Translocase of outer mitochondrial membrane 40 like (TOMM40L), Sus scrofa

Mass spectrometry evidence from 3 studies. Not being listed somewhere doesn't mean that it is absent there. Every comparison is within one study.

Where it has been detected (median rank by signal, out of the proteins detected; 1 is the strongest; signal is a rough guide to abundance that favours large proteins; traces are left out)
• anterior pituitary cells — no. 2900 of 6400 (1 study)
• longissimus dorsi muscle — no. 2800 of 5100 (1 study)
• caudate nucleus — no. 3200 of 5100 (1 study)